**CUBN Cubilin, Homo sapiens [O60494]**

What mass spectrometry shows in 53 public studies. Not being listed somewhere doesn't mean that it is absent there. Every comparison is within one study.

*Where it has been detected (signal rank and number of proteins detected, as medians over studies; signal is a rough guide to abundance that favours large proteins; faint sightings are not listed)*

tubulointerstitium: rank 8 of 1300 (1 study)
kidney tubulointerstitium: rank 41 of 6800 (1 study)
kidney cortex: rank 52 of 4600 (2 studies, 36 to 67)
kidney tubules: rank 55 of 5000 (1 study)
urine: rank 84 of 700 (16 studies, middle half 42 to 150)
kidney: rank 230 of 2700 (10 studies, middle half 84 to 350)
hepatic progenitor cells: rank 710 of 3400 (1 study)
amniotic fluid: rank 820 of 1700 (2 studies, 800 to 830)
induced hepatocytes: rank 2100 of 5900 (1 study)
hepatocyte-like cells: rank 1800 of 3300 (1 study)
intestine: rank 1700 of 2600 (1 study)
heart left ventricle: rank 1800 of 2500 (1 study)
kidney organoids: rank 2400 of 3500 (1 study)
cerebral organoids: rank 3900 of 7800 (1 study)
MIA PaCa-2 cells: rank 3600 of 6100 (1 study)

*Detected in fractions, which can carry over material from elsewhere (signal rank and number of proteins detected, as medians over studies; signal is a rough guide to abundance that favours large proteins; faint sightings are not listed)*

urine, extracellular vesicles: rank 68 of 1000 (10 studies, middle half 34 to 180)
kidney tubulointerstitium, cellular fraction: rank 110 of 2000 (1 study)
glomerulus, cellular fraction: rank 160 of 2300 (1 study)
kidney tubulointerstitium, extracellular matrix-enriched fraction: rank 170 of 1500 (1 study)
amniotic fluid, extracellular vesicles: rank 310 of 4100 (2 studies, 220 to 410)
kidney organoids, extracellular matrix: rank 1000 of 3500 (1 study)

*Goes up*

induced hepatocytes differentiated from human iPSCs in culture vs human induced pluripotent stem cells; induced hepatocytes vs iPSCs, both control: quantified only in iHep control (n=5)
human Ff-I01 iPSCs differentiated into hepatocyte-like cells in 2D culture; day 9 of differentiation vs day 0 iPSCs: 3.1-fold (n=3)
human Ff-I01 iPSCs differentiated into hepatocyte-like cells in 2D culture; day 11 of differentiation vs day 0 iPSCs: 30-fold (n=3)
human Ff-I01 iPSCs differentiated into hepatocyte-like cells in 2D culture; day 13 of differentiation vs day 0 iPSCs: 51-fold (n=3)
human Ff-I01 iPSCs differentiated into hepatocyte-like cells in 2D culture; day 17 of differentiation vs day 0 iPSCs: 33-fold (n=2)
human Ff-I01 iPSCs differentiated into hepatocyte-like cells in 2D culture; day 21 of differentiation vs day 0 iPSCs: 6.7-fold (n=3)

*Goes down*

hepatic progenitor cells (day 9 of differentiation) derived from human embryonic stem cells; HNF4A DNA-binding domain deletion vs wild type, at day 9: quantified only in Day 9 WT (n=4)
immature hepatocytes (day 16 of differentiation) derived from human embryonic stem cells; HNF4A DNA-binding domain deletion vs wild type, at day 16: quantified only in Day 16 WT (n=4)
intestinal biopsies (ileum or colon) from newly diagnosed, treatment-naive patients and healthy controls; Crohn's disease vs healthy control: 1.9-fold (n=67)
adjacent non-tumour kidney tissue from patients with chromophobe renal cell carcinoma; chromophobe renal cell carcinoma tumour vs adjacent healthy kidney tissue: 400-fold (n=10)
iPSC-derived kidney organoids at day 20 of differentiation; hypoxia (1% O2, 48 h) vs normoxia at day 20: 2.6-fold (n=4)
urine of adult people; CKD stage 5 vs healthy controls: 18-fold (n=6)
urine of adult people; CKD stage 5 vs CKD stage 1: 18-fold (n=9)
urine of people in living kidney transplantation; recipients 4 weeks after transplantation vs donors before transplantation: 1.8-fold (n=23)